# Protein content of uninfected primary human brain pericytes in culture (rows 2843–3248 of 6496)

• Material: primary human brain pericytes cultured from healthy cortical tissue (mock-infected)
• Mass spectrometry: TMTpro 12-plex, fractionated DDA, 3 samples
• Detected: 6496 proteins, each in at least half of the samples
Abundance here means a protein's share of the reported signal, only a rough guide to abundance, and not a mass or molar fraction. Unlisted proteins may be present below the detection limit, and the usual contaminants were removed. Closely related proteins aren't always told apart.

2843. Porphobilinogen deaminase (HMBS) | 46 ppm
2844. Protein LZIC (LZIC) | 46 ppm
2845. Protein S100-A16 (S100A16) | 46 ppm
2846. RalBP1-associated Eps domain-containing protein 1 (REPS1) | 46 ppm
2847. NEDD8 ultimate buster 1 (NUB1) | 46 ppm
2848. Ubiquitin-fold modifier 1 (UFM1) | 46 ppm
2849. MOB-like protein phocein (MOB4) | 46 ppm
2850. Nuclear cap-binding protein subunit 2 (NCBP2) | 46 ppm
2851. Protein phosphatase 1F (PPM1F) | 46 ppm
2852. 60S ribosomal export protein NMD3 (NMD3) | 45 ppm
2853. Probable ATP-dependent RNA helicase DDX56 (DDX56) | 45 ppm
2854. Serine/threonine-protein kinase 24 (STK24) | 45 ppm
2855. Lysophosphatidylcholine acyltransferase 2 (LPCAT2) | 45 ppm
2856. Transmembrane emp24 domain-containing protein 4 (TMED4) | 45 ppm
2857. DENN domain-containing protein 10 (DENND10) | 45 ppm
2858. Protein virilizer homolog (VIRMA) | 45 ppm
2859. Acetoacetyl-CoA synthetase (AACS) | 45 ppm
2860. Large ribosomal subunit protein uL18m (MRPL18) | 45 ppm
2861. Vesicle transport protein SEC20 (BNIP1) | 45 ppm
2862. V-type proton ATPase 116 kDa subunit a 3 (TCIRG1) | 45 ppm
2863. Symplekin (SYMPK) | 45 ppm
2864. Solute carrier family 35 member F6 (SLC35F6) | 45 ppm
2865. Rho GTPase-activating protein 5 (ARHGAP5) | 45 ppm
2866. Receptor-type tyrosine-protein phosphatase alpha (PTPRA) | 45 ppm
2867. Autophagy-related protein 16-1 (ATG16L1) | 45 ppm
2868. ADP-ribosylation factor-like protein 2 (ARL2) | 45 ppm
2869. Solute carrier family 12 member 4 (SLC12A4) | 45 ppm
2870. Protein disulfide isomerase CRELD2 (CRELD2) | 45 ppm
2871. Histone PARylation factor 1 (HPF1) | 45 ppm
2872. CDGSH iron-sulfur domain-containing protein 3, mitochondrial (CISD3) | 45 ppm
2873. Golgi SNAP receptor complex member 1 (GOSR1) | 45 ppm
2874. Thioredoxin-related transmembrane protein 2 (TMX2) | 45 ppm
2875. Tryptophan--tRNA ligase, mitochondrial (WARS2) | 45 ppm
2876. Translocon-associated protein subunit alpha (SSR1) | 44 ppm
2877. Liprin-alpha-1 (PPFIA1) | 44 ppm
2878. Thiopurine S-methyltransferase (TPMT) | 44 ppm
2879. Mitochondrial Rho GTPase 1 (RHOT1) | 44 ppm
2880. Mitochondrial transcription rescue factor 1 (MTRES1) | 44 ppm
2881. Striatin-3 (STRN3) | 44 ppm
2882. Coiled-coil and C2 domain-containing protein 1B (CC2D1B) | 44 ppm
2883. H/ACA ribonucleoprotein complex subunit 3 (NOP10) | 44 ppm
2884. E3 ubiquitin-protein ligase BRE1A (RNF20) | 44 ppm
2885. ER membrane protein complex subunit 10 (EMC10) | 44 ppm
2886. Nuclear envelope pore membrane protein POM 121C (POM121C) | 44 ppm
2887. Intraflagellar transport protein 27 homolog (IFT27) | 44 ppm
2888. ER membrane protein complex subunit 8 (EMC8) | 44 ppm
2889. Cysteine and histidine-rich domain-containing protein 1 (CHORDC1) | 44 ppm
2890. Monoglyceride lipase (MGLL) | 44 ppm
2891. Protein MIX23 (MIX23) | 44 ppm
2892. Protein AATF (AATF) | 44 ppm
2893. Pre-mRNA-splicing factor SYF1 (XAB2) | 44 ppm
2894. Cytochrome c oxidase subunit 1 (MT-CO1) | 44 ppm
2895. E3 ubiquitin-protein ligase ARIH1 (ARIH1) | 44 ppm
2896. Acylphosphatase-1 (ACYP1) | 44 ppm
2897. Ubiquinol-cytochrome c reductase complex assembly factor 1 (UQCC1) | 44 ppm
2898. SWI/SNF complex subunit SMARCC1 (SMARCC1) | 44 ppm
2899. Glycosyltransferase 8 domain-containing protein 1 (GLT8D1) | 44 ppm
2900. Mitochondrial potassium channel (CCDC51) | 44 ppm
2901. Disks large homolog 5 (DLG5) | 44 ppm
2902. FAD synthase (FLAD1) | 44 ppm
2903. Conserved oligomeric Golgi complex subunit 5 (COG5) | 44 ppm
2904. Apoptosis-associated speck-like protein containing a CARD (PYCARD) | 44 ppm
2905. Complement C1r subcomponent (C1R) | 44 ppm
2906. Leucine-rich repeat flightless-interacting protein 2 (LRRFIP2) | 44 ppm
2907. Tumor necrosis factor receptor type 1-associated DEATH domain protein (TRADD) | 44 ppm
2908. Nucleoporin Nup43 (NUP43) | 44 ppm
2909. Ragulator complex protein LAMTOR3 (LAMTOR3) | 44 ppm
2910. Probable ATP-dependent RNA helicase DDX10 (DDX10) | 44 ppm
2911. BAG family molecular chaperone regulator 5 (BAG5) | 44 ppm
2912. WD repeat-containing protein 55 (WDR55) | 44 ppm
2913. Pyrroline-5-carboxylate reductase 1, mitochondrial (PYCR1) | 44 ppm
2914. WD repeat and FYVE domain-containing protein 1 (WDFY1) | 44 ppm
2915. TBC1 domain family member 2A (TBC1D2) | 44 ppm
2916. AT-rich interactive domain-containing protein 1A (ARID1A) | 43 ppm
2917. Protein canopy homolog 4 (CNPY4) | 43 ppm
2918. ATPase WRNIP1 (WRNIP1) | 43 ppm
2919. Cytidine deaminase (CDA) | 43 ppm
2920. Transcriptional coactivator YAP1 (YAP1) | 43 ppm
2921. Translation initiation factor IF-3, mitochondrial (MTIF3) | 43 ppm
2922. Zinc finger CCCH domain-containing protein 7A (ZC3H7A) | 43 ppm
2923. Sorting nexin-8 (SNX8) | 43 ppm
2924. Probable aminopeptidase NPEPL1 (NPEPL1) | 43 ppm
2925. Rab-like protein 6 (RABL6) | 43 ppm
2926. Maspardin (SPG21) | 43 ppm
2927. CAP-Gly domain-containing linker protein 2 (CLIP2) | 43 ppm
2928. Glycogen [starch] synthase, muscle (GYS1) | 43 ppm
2929. BRCA2 and CDKN1A-interacting protein (BCCIP) | 43 ppm
2930. Syntaxin-8 (STX8) | 43 ppm
2931. Hematopoietic lineage cell-specific protein (HCLS1) | 43 ppm
2932. Large ribosomal subunit protein mL49 (MRPL49) | 43 ppm
2933. U8 snoRNA-decapping enzyme (NUDT16) | 43 ppm
2934. Vacuolar protein sorting-associated protein 4A (VPS4A) | 43 ppm
2935. Phosphatidylserine lipase ABHD16A (ABHD16A) | 43 ppm
2936. Sulfotransferase 1A4 (SULT1A4) | 43 ppm
2937. HLA class I histocompatibility antigen, alpha chain F (HLA-F) | 43 ppm
2938. Large ribosomal subunit protein bL21m (MRPL21) | 43 ppm
2939. Arfaptin-2 (ARFIP2) | 43 ppm
2940. Dehydrogenase/reductase SDR family member 1 (DHRS1) | 43 ppm
2941. Serine/threonine-protein kinase N1 (PKN1) | 43 ppm
2942. Plasminogen receptor (KT) (PLGRKT) | 43 ppm
2943. Dual specificity protein phosphatase 23 (DUSP23) | 43 ppm
2944. M-phase phosphoprotein 8 (MPHOSPH8) | 43 ppm
2945. Gasdermin-E (GSDME) | 43 ppm
2946. Ras-related protein Rab-27A (RAB27A) | 43 ppm
2947. Intersectin-2 (ITSN2) | 43 ppm
2948. Butyrophilin subfamily 3 member A3 (BTN3A3) | 42 ppm
2949. Sorting nexin-4 (SNX4) | 42 ppm
2950. Ras-related protein Rab-8B (RAB8B) | 42 ppm
2951. Cohesin subunit SA-2 (STAG2) | 42 ppm
2952. Secernin-2 (SCRN2) | 42 ppm
2953. Metaxin-3 (MTX3) | 42 ppm
2954. Periodic tryptophan protein 1 homolog (PWP1) | 42 ppm
2955. CXADR-like membrane protein (CLMP) | 42 ppm
2956. ARF GTPase-activating protein GIT2 (GIT2) | 42 ppm
2957. Delta-aminolevulinic acid dehydratase (ALAD) | 42 ppm
2958. BRCA1-A complex subunit RAP80 (UIMC1) | 42 ppm
2959. Retinoblastoma-binding protein 5 (RBBP5) | 42 ppm
2960. SWI/SNF-related matrix-associated actin-dependent regulator of chromatin subfamily B member 1 (SMARCB1) | 42 ppm
2961. Polypeptide N-acetylgalactosaminyltransferase 1 (GALNT1) | 42 ppm
2962. Eukaryotic translation initiation factor 1A, X-chromosomal (EIF1AX) | 42 ppm
2963. Caspase-7 (CASP7) | 42 ppm
2964. Transmembrane protein 106B (TMEM106B) | 42 ppm
2965. Abl interactor 1 (ABI1) | 42 ppm
2966. Pericentrin (PCNT) | 42 ppm
2967. Golgin subfamily A member 1 (GOLGA1) | 42 ppm
2968. Serine/threonine-protein phosphatase 2A 56 kDa regulatory subunit delta isoform (PPP2R5D) | 42 ppm
2969. DNA polymerase delta catalytic subunit (POLD1) | 42 ppm
2970. Triple QxxK/R motif-containing protein (TRIQK) | 42 ppm
2971. Serine/threonine-protein phosphatase CPPED1 (CPPED1) | 42 ppm
2972. PH-interacting protein (PHIP) | 42 ppm
2973. Serine/threonine-protein phosphatase 6 regulatory subunit 3 (PPP6R3) | 42 ppm
2974. THO complex subunit 5 (THOC5) | 42 ppm
2975. Calmin (CLMN) | 42 ppm
2976. Protein wntless homolog (WLS) | 42 ppm
2977. Vesicle transport protein GOT1B (GOLT1B) | 42 ppm
2978. Chromosome alignment-maintaining phosphoprotein 1 (CHAMP1) | 42 ppm
2979. KIF-binding protein (KIFBP) | 42 ppm
2980. Protein MEMO1 (MEMO1) | 42 ppm
2981. Holocytochrome c-type synthase (HCCS) | 42 ppm
2982. Isoamyl acetate-hydrolyzing esterase 1 homolog (IAH1) | 42 ppm
2983. Tubulin gamma-1 chain (TUBG1) | 42 ppm
2984. Sushi repeat-containing protein SRPX (SRPX) | 42 ppm
2985. Sec1 family domain-containing protein 2 (SCFD2) | 42 ppm
2986. Putative HLA class I histocompatibility antigen, alpha chain H (HLA-H) | 42 ppm
2987. Conserved oligomeric Golgi complex subunit 3 (COG3) | 42 ppm
2988. Periphilin-1 (PPHLN1) | 42 ppm
2989. U3 small nucleolar RNA-associated protein 4 homolog (UTP4) | 42 ppm
2990. WD repeat-containing protein 75 (WDR75) | 41 ppm
2991. BTB/POZ domain-containing protein KCTD3 (KCTD3) | 41 ppm
2992. Stromal cell-derived factor 2-like protein 1 (SDF2L1) | 41 ppm
2993. Biorientation of chromosomes in cell division protein 1-like 1 (BOD1L1) | 41 ppm
2994. Nipped-B-like protein (NIPBL) | 41 ppm
2995. DNA repair protein complementing XP-C cells (XPC) | 41 ppm
2996. ER membrane protein complex subunit 2 (EMC2) | 41 ppm
2997. DNA-directed RNA polymerases I and III subunit RPAC1 (POLR1C) | 41 ppm
2998. Creatine kinase B-type (CKB) | 41 ppm
2999. Tapasin-related protein (TAPBPL) | 41 ppm
3000. Constitutive coactivator of peroxisome proliferator-activated receptor gamma (FAM120B) | 41 ppm
3001. Serine hydroxymethyltransferase, cytosolic (SHMT1) | 41 ppm
3002. Transcriptional repressor p66-beta (GATAD2B) | 41 ppm
3003. E3 ubiquitin-protein ligase RNF114 (RNF114) | 41 ppm
3004. Transmembrane protein 87A (TMEM87A) | 41 ppm
3005. RNA-binding protein PNO1 (PNO1) | 41 ppm
3006. Nurim (NRM) | 41 ppm
3007. Small ribosomal subunit protein mS33 (MRPS33) | 41 ppm
3008. Envoplakin (EVPL) | 41 ppm
3009. C-terminal-binding protein 2 (CTBP2) | 41 ppm
3010. E3 ubiquitin-protein ligase TRIM38 (TRIM38) | 41 ppm
3011. Zinc finger protein 330 (ZNF330) | 41 ppm
3012. Integrin alpha-11 (ITGA11) | 41 ppm
3013. Probable cytosolic iron-sulfur protein assembly protein CIAO1 (CIAO1) | 41 ppm
3014. Protein mono-ADP-ribosyltransferase PARP12 (PARP12) | 41 ppm
3015. UDP-glucose:glycoprotein glucosyltransferase 2 (UGGT2) | 41 ppm
3016. RNA-binding protein 12B (RBM12B) | 41 ppm
3017. Peptidyl-prolyl cis-trans isomerase-like 4 (PPIL4) | 41 ppm
3018. OTU domain-containing protein 4 (OTUD4) | 41 ppm
3019. GPI-anchor transamidase (PIGK) | 41 ppm
3020. Vesicle-associated membrane protein 7 (VAMP7) | 41 ppm
3021. BRISC and BRCA1-A complex member 1 (BABAM1) | 41 ppm
3022. Probable U3 small nucleolar RNA-associated protein 11 (UTP11) | 41 ppm
3023. Nondiscriminating glutamyl-tRNA synthetase EARS2, mitochondrial (EARS2) | 40 ppm
3024. Neurabin-2 (PPP1R9B) | 40 ppm
3025. Multiple PDZ domain protein (MPDZ) | 40 ppm
3026. Matrilin-2 (MATN2) | 40 ppm
3027. Integrator complex subunit 13 (INTS13) | 40 ppm
3028. E3 ubiquitin-protein ligase RNF31 (RNF31) | 40 ppm
3029. Small COPII coat GTPase SAR1B (SAR1B) | 40 ppm
3030. Conserved oligomeric Golgi complex subunit 2 (COG2) | 40 ppm
3031. Ras-related protein Rab-24 (RAB24) | 40 ppm
3032. Serine/threonine-protein phosphatase 4 regulatory subunit 2 (PPP4R2) | 40 ppm
3033. Ribosome biogenesis protein NSA2 homolog (NSA2) | 40 ppm
3034. Proton-coupled zinc antiporter SLC30A9, mitochondrial (SLC30A9) | 40 ppm
3035. Dynein axonemal assembly factor 5 (DNAAF5) | 40 ppm
3036. Soluble calcium-activated nucleotidase 1 (CANT1) | 40 ppm
3037. Ganglioside-induced differentiation-associated protein 1 (GDAP1) | 40 ppm
3038. Coiled-coil domain-containing protein 86 (CCDC86) | 40 ppm
3039. Arpin (ARPIN) | 40 ppm
3040. Nucleolar complex protein 4 homolog (NOC4L) | 40 ppm
3041. SWI/SNF-related matrix-associated actin-dependent regulator of chromatin subfamily A member 1 (SMARCA1) | 40 ppm
3042. Signal recognition particle 19 kDa protein (SRP19) | 40 ppm
3043. Rootletin (CROCC) | 40 ppm
3044. Triple functional domain protein (TRIO) | 40 ppm
3045. Transcription initiation factor TFIID subunit 7 (TAF7) | 40 ppm
3046. Deubiquitinating protein VCPIP1 (VCPIP1) | 40 ppm
3047. A-kinase anchor protein 8-like (AKAP8L) | 40 ppm
3048. ATP-dependent (S)-NAD(P)H-hydrate dehydratase (NAXD) | 40 ppm
3049. Tetratricopeptide repeat protein 39C (TTC39C) | 40 ppm
3050. LIM and calponin homology domains-containing protein 1 (LIMCH1) | 40 ppm
3051. Disabled homolog 2 (DAB2) | 40 ppm
3052. Large ribosomal subunit protein mL50 (MRPL50) | 40 ppm
3053. RNA 3'-terminal phosphate cyclase (RTCA) | 40 ppm
3054. Ubiquitin carboxyl-terminal hydrolase 24 (USP24) | 40 ppm
3055. Methylated-DNA--protein-cysteine methyltransferase (MGMT) | 40 ppm
3056. Conserved oligomeric Golgi complex subunit 1 (COG1) | 40 ppm
3057. 5-hydroxymethyl-dUMP N-hydrolase (DNPH1) | 40 ppm
3058. Pumilio homolog 1 (PUM1) | 40 ppm
3059. Tuftelin-interacting protein 11 (TFIP11) | 40 ppm
3060. NADH dehydrogenase [ubiquinone] 1 alpha subcomplex subunit 11 (NDUFA11) | 40 ppm
3061. DENN domain-containing protein 4C (DENND4C) | 40 ppm
3062. Ubiquitin-conjugating enzyme E2 Z (UBE2Z) | 40 ppm
3063. Protein SCO2 homolog, mitochondrial (SCO2) | 39 ppm
3064. Pre-mRNA-splicing factor CWC22 homolog (CWC22) | 39 ppm
3065. Large ribosomal subunit protein uL29m (MRPL47) | 39 ppm
3066. ADP/ATP translocase 1 (SLC25A4) | 39 ppm
3067. Phosphatidylinositol 3-kinase catalytic subunit type 3 (PIK3C3) | 39 ppm
3068. Cell division cycle protein 23 homolog (CDC23) | 39 ppm
3069. Aladin (AAAS) | 39 ppm
3070. Dyslexia-associated protein KIAA0319-like protein (KIAA0319L) | 39 ppm
3071. CCR4-NOT transcription complex subunit 2 (CNOT2) | 39 ppm
3072. Serine dehydratase-like (SDSL) | 39 ppm
3073. Ribose-phosphate pyrophosphokinase 1 (PRPS1) | 39 ppm
3074. Elongin-A (ELOA) | 39 ppm
3075. TBC1 domain family member 13 (TBC1D13) | 39 ppm
3076. Myomegalin (PDE4DIP) | 39 ppm
3077. Mitochondrial genome maintenance exonuclease 1 (MGME1) | 39 ppm
3078. E3 ubiquitin-protein ligase synoviolin (SYVN1) | 39 ppm
3079. Large ribosomal subunit protein uL16m (MRPL16) | 39 ppm
3080. Replication termination factor 2 (RTF2) | 39 ppm
3081. Ubiquitin-like protein 4A (UBL4A) | 39 ppm
3082. Ribonucleases P/MRP protein subunit POP1 (POP1) | 39 ppm
3083. U6 snRNA-associated Sm-like protein LSm7 (LSM7) | 39 ppm
3084. Dihydrofolate reductase (DHFR) | 39 ppm
3085. NFU1 iron-sulfur cluster scaffold homolog, mitochondrial (NFU1) | 39 ppm
3086. Geranylgeranyl transferase type-1 subunit beta (PGGT1B) | 39 ppm
3087. Cytochrome b-c1 complex subunit 9 (UQCR10) | 39 ppm
3088. Multifunctional methyltransferase subunit TRM112-like protein (TRMT112) | 38 ppm
3089. Vesicle transport protein USE1 (USE1) | 38 ppm
3090. Cohesin subunit SA-1 (STAG1) | 38 ppm
3091. Receptor-type tyrosine-protein phosphatase kappa (PTPRK) | 38 ppm
3092. Protein 4.1 (EPB41) | 38 ppm
3093. Telomere-associated protein RIF1 (RIF1) | 38 ppm
3094. DNA repair protein XRCC4 (XRCC4) | 38 ppm
3095. Rab-like protein 3 (RABL3) | 38 ppm
3096. Membrane cofactor protein (CD46) | 38 ppm
3097. Neuronal cell adhesion molecule (NRCAM) | 38 ppm
3098. STAM-binding protein (STAMBP) | 38 ppm
3099. tRNA (guanine(26)-N(2))-dimethyltransferase (TRMT1) | 38 ppm
3100. Ribose-phosphate pyrophosphokinase 2 (PRPS2) | 38 ppm
3101. Nuclear receptor-binding protein (NRBP1) | 38 ppm
3102. Haloacid dehalogenase-like hydrolase domain-containing protein 2 (HDHD2) | 38 ppm
3103. Armadillo repeat-containing protein 10 (ARMC10) | 38 ppm
3104. 3-phosphoinositide-dependent protein kinase 1 (PDPK1) | 38 ppm
3105. Pre-mRNA-splicing factor 38B (PRPF38B) | 38 ppm
3106. tRNA (guanine(37)-N(1))-methyltransferase (TRMT5) | 38 ppm
3107. Replication factor C subunit 3 (RFC3) | 38 ppm
3108. 72 kDa type IV collagenase (MMP2) | 38 ppm
3109. Cell division cycle protein 27 homolog (CDC27) | 38 ppm
3110. Tissue alpha-L-fucosidase (FUCA1) | 38 ppm
3111. SAP30-binding protein (SAP30BP) | 38 ppm
3112. Platelet-activating factor acetylhydrolase IB subunit alpha1 (PAFAH1B3) | 38 ppm
3113. Methionine-R-sulfoxide reductase B2, mitochondrial (MSRB2) | 38 ppm
3114. MOB kinase activator 1B (MOB1B) | 38 ppm
3115. Alpha-1,2-mannosyltransferase ALG9 (ALG9) | 38 ppm
3116. Vitamin K epoxide reductase complex subunit 1-like protein 1 (VKORC1L1) | 38 ppm
3117. Monocarboxylate transporter 1 (SLC16A1) | 38 ppm
3118. cAMP-dependent protein kinase catalytic subunit alpha (PRKACA) | 38 ppm
3119. Phosphofurin acidic cluster sorting protein 1 (PACS1) | 38 ppm
3120. Isopentenyl-diphosphate Delta-isomerase 1 (IDI1) | 38 ppm
3121. Prostaglandin reductase 3 (PTGR3) | 38 ppm
3122. ATP-dependent RNA helicase DDX3Y (DDX3Y) | 38 ppm
3123. Rho guanine nucleotide exchange factor 12 (ARHGEF12) | 38 ppm
3124. Ceramide transfer protein (CERT1) | 38 ppm
3125. Probable ATP-dependent RNA helicase DDX47 (DDX47) | 38 ppm
3126. Translation initiation factor IF-2, mitochondrial (MTIF2) | 38 ppm
3127. V-type proton ATPase 116 kDa subunit a 1 (ATP6V0A1) | 38 ppm
3128. Vacuolar protein sorting-associated protein 33B (VPS33B) | 37 ppm
3129. Cleavage and polyadenylation specificity factor subunit 4 (CPSF4) | 37 ppm
3130. Plasmanylethanolamine desaturase 1 (PEDS1) | 37 ppm
3131. Transmembrane protein 19 (TMEM19) | 37 ppm
3132. RNA-binding protein Musashi homolog 2 (MSI2) | 37 ppm
3133. Proteasome inhibitor PI31 subunit (PSMF1) | 37 ppm
3134. Adapter molecule crk (CRK) | 37 ppm
3135. Mitogen-activated protein kinase kinase kinase 20 (MAP3K20) | 37 ppm
3136. Pituitary tumor-transforming gene 1 protein-interacting protein (PTTG1IP) | 37 ppm
3137. Myosin-14 (MYH14) | 37 ppm
3138. Arginase-1 (ARG1) | 37 ppm
3139. Integrator complex subunit 4 (INTS4) | 37 ppm
3140. Integrin alpha-6 (ITGA6) | 37 ppm
3141. Erbin (ERBIN) | 37 ppm
3142. Transmembrane glycoprotein NMB (GPNMB) | 37 ppm
3143. Pre-mRNA cleavage complex 2 protein Pcf11 (PCF11) | 37 ppm
3144. La-related protein 4B (LARP4B) | 37 ppm
3145. E3 ubiquitin-protein ligase RING1 (RING1) | 37 ppm
3146. Small ribosomal subunit protein uS12m (MRPS12) | 37 ppm
3147. Mitochondrial peptide methionine sulfoxide reductase (MSRA) | 37 ppm
3148. THO complex subunit 7 (THOC7) | 37 ppm
3149. Transcriptional repressor p66-alpha (GATAD2A) | 37 ppm
3150. Ubiquitin-conjugating enzyme E2 D3 (UBE2D3) | 37 ppm
3151. Neurochondrin (NCDN) | 37 ppm
3152. Proteasome assembly chaperone 2 (PSMG2) | 37 ppm
3153. Haloacid dehalogenase-like hydrolase domain-containing protein 3 (HDHD3) | 37 ppm
3154. Small nuclear ribonucleoprotein E (SNRPE) | 37 ppm
3155. Exosome complex component MTR3 (EXOSC6) | 37 ppm
3156. ER degradation-enhancing alpha-mannosidase-like protein 3 (EDEM3) | 37 ppm
3157. Brefeldin A-inhibited guanine nucleotide-exchange protein 1 (ARFGEF1) | 36 ppm
3158. Four and a half LIM domains protein 3 (FHL3) | 36 ppm
3159. Casein kinase I isoform delta (CSNK1D) | 36 ppm
3160. U6 snRNA-associated Sm-like protein LSm4 (LSM4) | 36 ppm
3161. NF-kappa-B essential modulator (IKBKG) | 36 ppm
3162. Methionine synthase (MTR) | 36 ppm
3163. Mitotic spindle assembly checkpoint protein MAD2A (MAD2L1) | 36 ppm
3164. PAX3- and PAX7-binding protein 1 (PAXBP1) | 36 ppm
3165. Guanine nucleotide-binding protein G(i) subunit alpha-1 (GNAI1) | 36 ppm
3166. Phosphatidylserine synthase 1 (PTDSS1) | 36 ppm
3167. Integrin alpha-7 (ITGA7) | 36 ppm
3168. Chondroitin sulfate glucuronyltransferase (CHPF2) | 36 ppm
3169. Mitochondrial import receptor subunit TOM7 homolog (TOMM7) | 36 ppm
3170. Ras-related protein Rab-7L1 (RAB29) | 36 ppm
3171. Phosphatidylserine synthase 2 (PTDSS2) | 36 ppm
3172. RNA helicase aquarius (AQR) | 36 ppm
3173. Phospholipid hydroperoxide glutathione peroxidase GPX4 (GPX4) | 36 ppm
3174. Phosphorylated adapter RNA export protein (PHAX) | 36 ppm
3175. Cytospin-A (SPECC1L) | 36 ppm
3176. Type-1 angiotensin II receptor-associated protein (AGTRAP) | 36 ppm
3177. Peroxidasin homolog (PXDN) | 36 ppm
3178. Cleavage stimulation factor subunit 2 (CSTF2) | 36 ppm
3179. WAS protein family homolog 2 (WASH2P) | 36 ppm
3180. Regulator of nonsense transcripts 2 (UPF2) | 36 ppm
3181. Cytochrome c oxidase assembly factor 3 homolog, mitochondrial (COA3) | 36 ppm
3182. Death-associated protein kinase 3 (DAPK3) | 36 ppm
3183. WD repeat-containing protein 46 (WDR46) | 36 ppm
3184. Bromodomain-containing protein 2 (BRD2) | 36 ppm
3185. Vacuolar fusion protein CCZ1 homolog B (CCZ1B) | 36 ppm
3186. Serine/threonine-protein phosphatase 2A catalytic subunit alpha isoform (PPP2CA) | 36 ppm
3187. Vacuolar-sorting protein SNF8 (SNF8) | 36 ppm
3188. 5'-nucleotidase domain-containing protein 3 (NT5DC3) | 35 ppm
3189. Conserved oligomeric Golgi complex subunit 6 (COG6) | 35 ppm
3190. MKI67 FHA domain-interacting nucleolar phosphoprotein (NIFK) | 35 ppm
3191. MICAL-like protein 1 (MICALL1) | 35 ppm
3192. Importin subunit alpha-3 (KPNA4) | 35 ppm
3193. Monocyte differentiation antigen CD14 (CD14) | 35 ppm
3194. Cytochrome P450 1B1 (CYP1B1) | 35 ppm
3195. U6 snRNA-associated Sm-like protein LSm3 (LSM3) | 35 ppm
3196. Endoplasmic reticulum-Golgi intermediate compartment protein 2 (ERGIC2) | 35 ppm
3197. Cadherin-2 (CDH2) | 35 ppm
3198. Nuclear transcription factor Y subunit gamma (NFYC) | 35 ppm
3199. E3 ubiquitin-protein ligase ZNF598 (ZNF598) | 35 ppm
3200. Histone H3.3 (H3-3A) | 35 ppm
3201. Cytochrome P450 20A1 (CYP20A1) | 35 ppm
3202. Phosphatidylinositol 3,4,5-trisphosphate 3-phosphatase and dual-specificity protein phosphatase PTEN (PTEN) | 35 ppm
3203. Gamma-aminobutyric acid receptor-associated protein (GABARAP) | 35 ppm
3204. Cullin-4A (CUL4A) | 35 ppm
3205. Bone marrow stromal antigen 2 (BST2) | 35 ppm
3206. Mitochondrial ribonuclease P catalytic subunit (PRORP) | 35 ppm
3207. Ribosome quality control complex subunit TCF25 (TCF25) | 35 ppm
3208. Serine/threonine-protein phosphatase 2A 56 kDa regulatory subunit epsilon isoform (PPP2R5E) | 35 ppm
3209. Nucleoporin Nup37 (NUP37) | 35 ppm
3210. CD82 antigen (CD82) | 35 ppm
3211. Torsin-4A (TOR4A) | 35 ppm
3212. U6 snRNA-associated Sm-like protein LSm8 (LSM8) | 35 ppm
3213. Probable E3 ubiquitin-protein ligase HERC6 (HERC6) | 35 ppm
3214. Calpain-5 (CAPN5) | 35 ppm
3215. Exonuclease 3'-5' domain-containing protein 2 (EXD2) | 35 ppm
3216. Dual E2 ubiquitin-conjugating enzyme/E3 ubiquitin-protein ligase BIRC6 (BIRC6) | 35 ppm
3217. Active breakpoint cluster region-related protein (ABR) | 35 ppm
3218. 2-oxoisovalerate dehydrogenase subunit beta, mitochondrial (BCKDHB) | 35 ppm
3219. Ankyrin repeat and SAM domain-containing protein 1A (ANKS1A) | 35 ppm
3220. Syntaxin-binding protein 1 (STXBP1) | 35 ppm
3221. 2-oxoglutarate and iron-dependent oxygenase domain-containing protein 3 (OGFOD3) | 35 ppm
3222. Phosphatidate cytidylyltransferase 2 (CDS2) | 35 ppm
3223. Intercellular adhesion molecule 1 (ICAM1) | 35 ppm
3224. Small EDRK-rich factor 2 (SERF2) | 34 ppm
3225. Ribosomal protein uL24-like (RPL26L1) | 34 ppm
3226. GA-binding protein alpha chain (GABPA) | 34 ppm
3227. Replication factor C subunit 5 (RFC5) | 34 ppm
3228. TBC1 domain family member 8 (TBC1D8) | 34 ppm
3229. Negative elongation factor E (NELFE) | 34 ppm
3230. Deubiquitinase OTUD6B (OTUD6B) | 34 ppm
3231. Ubiquitin-like protein 5 (UBL5) | 34 ppm
3232. p21-activated protein kinase-interacting protein 1 (PAK1IP1) | 34 ppm
3233. Lysophosphatidylcholine acyltransferase 1 (LPCAT1) | 34 ppm
3234. NADH dehydrogenase [ubiquinone] iron-sulfur protein 4, mitochondrial (NDUFS4) | 34 ppm
3235. Protein YIF1B (YIF1B) | 34 ppm
3236. Peptidyl-prolyl cis-trans isomerase FKBP14 (FKBP14) | 34 ppm
3237. Terminal uridylyltransferase 7 (TUT7) | 34 ppm
3238. Enamelin (ENAM) | 34 ppm
3239. Protein lin-7 homolog C (LIN7C) | 34 ppm
3240. Ankyrin repeat and LEM domain-containing protein 2 (ANKLE2) | 34 ppm
3241. Protein phosphatase 1A (PPM1A) | 34 ppm
3242. AP-1 complex subunit sigma-1A (AP1S1) | 34 ppm
3243. Protein GOLM2 (GOLM2) | 34 ppm
3244. Platelet-derived growth factor receptor alpha (PDGFRA) | 34 ppm
3245. Large ribosomal subunit protein mL41 (MRPL41) | 34 ppm
3246. Phosphatidylinositol-3-phosphate phosphatase MTMR1 (MTMR1) | 34 ppm
3247. N(6)-adenosine-methyltransferase catalytic subunit METTL3 (METTL3) | 34 ppm
3248. Mitochondrial import inner membrane translocase subunit Tim21 (TIMM21) | 34 ppm